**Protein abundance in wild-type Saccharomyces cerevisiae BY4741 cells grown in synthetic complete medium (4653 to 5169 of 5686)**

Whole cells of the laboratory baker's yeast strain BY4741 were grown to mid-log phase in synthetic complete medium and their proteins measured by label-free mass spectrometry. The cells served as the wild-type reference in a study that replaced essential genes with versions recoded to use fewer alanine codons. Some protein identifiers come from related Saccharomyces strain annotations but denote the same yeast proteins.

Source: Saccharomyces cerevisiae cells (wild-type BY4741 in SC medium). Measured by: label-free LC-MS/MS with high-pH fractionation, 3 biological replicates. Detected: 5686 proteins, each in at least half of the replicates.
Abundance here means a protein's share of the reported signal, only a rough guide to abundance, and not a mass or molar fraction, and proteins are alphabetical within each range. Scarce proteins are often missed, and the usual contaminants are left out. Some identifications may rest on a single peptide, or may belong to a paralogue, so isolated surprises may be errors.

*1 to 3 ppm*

AAR2
ACB2
AIM19
AIM32_2
AIM34
AIR1
AIR2
AKR2
ALF1
ALY1
AME1
ANB1
APC1_2
APC9
APL6_2
ARG2_2
ARG81
ARK1
ARP7
ART5
ATG11
ATG17
ATG23
ATG38
ATG5
ATG9
ATP25
AVT6
AWRI1631_42290
AZF1
BAR1
BCD1
BER1
BFA1
BIO3
BIT61
BLS1
BOL1
BOL3
BPH1
BRR1
BSC6
BST1
BUD14
BUD16
BUD4_1
BXI1
BYE1_2
CAD1
CBF1_2
CBF2_2
CBP1
CBP2
CBT1
CCC2
CCH1
CCL1_2
CCM1
CCW14
CDC27
CDC4
CDC40
CDC40_2
CDC7
CENPK1137D_4791
CENPK1137D_49
CHA4
CHK1
CHS7
CIN8_2
CLB2
CLB3
COS9
COX16
COX17
COX23
CRD1
CSA1
CSF1
CSN9
CSR2_2
CTF18
CUE2
CUS2
CWC27
CYC7
CYK3_2
DAL2
DAL81
DGR2
DIA1
DIA4
DNA2
DPB2
DSE4
DSF1
EBP2
EC1118_1B15_4126g
EC1118_1O4_2806g
ECM18
ECM38
ECM9
EGH1
ELC1
EMI1
EMP65
ERD1
ERP6
ERV15
ESC2
ESC8
ESL2_2
ETP1
EXG2
FAR10
FAR11
FAR3
FCP1
FKH2
FMP33
FOL3_2
FRE6
FRE8
FRK1
FRK1_2
FUN19
FYV6
FZO1
GAB1
GAC1
GCR1
GCR2
GEP3
GEP4
GLN3
GMH1
GPB1_2
GPB2
GPI1
GPI18
GRR1
GRS66_002883
GRS66_006209
GRS66_006586
GRS66_007033
GRS66_007643
GRS66_007977
GRS66_008173
GRS66_009096
GRX8_2
GTF1
GWT1
HER2
HFA1
HIF1
HLR1
HOF1
HOS4
HRT3
HSH49
HTD2
HUA1
IBD2
IGO1
ILM1
IML1_1
IMP2
IMP2'
INO4
INP51
IRC19
IRC21_1
IRC5
IWR1
JIP4_2
JJJ1
K7_UIP4
K7_VPS41
K7_YGR111W
KAR3
KIN4
KKQ8
KRE28
KTR6
KTR7_2
LAM1
LAM5
LCL3
LDB17
LEU3
LPP1
LRE1
LSB6
LTE1
MAK32
MDM10
MDM20
MED4_2
MET30
MET8
MFB1
MHF2
MKK2
MLH1
MMS1_5
MMT2_2
MNE1
MNL1
MPS2
MRC1
MRF1
MRL1
MRPL28
MRS3
MSC2
MSG5
MSH1
MSL1
MSL5
MSN1
MSS2
MST28
MTC2
MTQ2
MTR10
MTW1
MUS81
NAM8
NAM8_2
NAR1
NGG1_2
NHA1
NNK1_1
NRT1
NUP42
NVJ1
OPY2
ORC6
PAC1
PCL7
PCP1
PDP3
PEP3_2
PEX12
PEX31
PGA1
PHO8
PHR1
PIR1
PKH2
PKH3_2
PLB1
PML1
PMS1
PMT5
POP4_2
POP7
PPG1
PPN2
PPS1
PPT2
PRP18
PRP22
PRP3
PSF1_2
PSY4
PTR2
PUT1
QDR3
RAD14
RAD2
RAD30_2
RAD33
RAD53
RAD7
RAD9
RDS2
REX3
RFX1
RGD3
RLF2
RME1
RMR1
ROD1
ROX1
RPI1
RPL1A
RPL40A
RRG7
RRN6
RRT8
RSM23
RTC1_2
RTT106
SAC3
SAP185
SAP4
SAS2
SAS4
SAS5
SAT4
SCC4
SCM4
SCT1
SCY_4732
SDH7
SEI1
SEN2
SEN54
SFP1
SGD1
SGD1_2
SIR4
SIS2
SIZ1
SKG6
SKI7
SKN1
SKO1
SKP2
SLI1
SLN1
SLY41
SMC3
SMC6
SMF1
SNA2
SNA4
SNF3
SNG1
SNO1
SNO3
SNO4
SNU66
SOV1
SPC98
SPO14
SPO7
SPP1
SPP2
SPP382
SPT20_2
SPT8
SRP40
SRS2_2
SRX1
SSN2
SSN2_2
SSN3
SSU1
SSY5
STB6
STE11
STE14
STE7
STU1_2
SUV3
SWC4
SWD1
SWD3
SWT1
TAD3
TAF11
TAF13
TCA17
TCM62
TDA5
TDA9
TEM1
TFB2
TFB4
TFC6
TGS1
THP1_1
TIF1_1
TIP1
TMN3
TOF2
TPP1
TPT1
TPT1_2
TRE1
TRF5
TRM9_2
TRR2
TTI1
TTI2
TUS1
TY1A-H
TY2A-C
UBP16
UBX6
UIP3
ULA1
UMP1
UPF3
UPS1
UPS3
URN1
USE1
VAC7
VBA1
VFA1
VID28
VIN7_10043
VIN7_10485
VIN7_10664
VIN7_3877
VIN7_5391
VIN7_5738
VIN7_6365
VIN7_6458
VIN7_6503
VIN7_6526
VIN7_6579
VIN7_6602
VIN7_6845
VIN7_6957
VIN7_7075
VIN7_7341
VIN7_7546
VIN7_7566
VIN7_7634
VIN7_7751
VIN7_7922
VIN7_8106
VIN7_8238
VIN7_8279
VIN7_8653
VIN7_9051
VIN7_9194
VIN7_9220
VIN7_9267
VIN7_9305
VIN7_9475
VIN7_9592
VPS38
VPS62
VPS73
VPS8
VTH1
WAR1
YAK1_2
YBR062C
YBR197C
YDL012C
YDL177C
YDR249C
YER158C
YFR018C
YGR042W
YGR117C
YGR250C
YHB1_1
YHC1
YHL017W
YIL055C
YJL016W
YJL045W
YJL133C-A
YJR011C
YJR012C
YJR124C
YKL018C-A
YKL023C-A
YKL075C
YKL162C
YKR078W
YLF2
YLR001C
YLR281C
YLR326W
YLR345W
YLR352W
YML037C
YMR1
YMR102C
YMR114C
YMR262W
YMR265C
YNG1
YNL165W
YOR304C-A
YOR385W
YPC1
YPL071C
YPL191C
YPR084W
YPT11_2
YPT35
YSF3
YUR1
ZDS1
ZDS2

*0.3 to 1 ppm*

ACM1
ARO80
ATG29
AVT4
BI3
CENPK1137D_1727
CIN8
DCS2_1
EAR1
FMO1
GDS1
GRS66_006751
LCD1
MDM36
PET18
PML39
PUT3
RAD1
TSC11_2
UGA3
USV1
YCL012C
YOR022C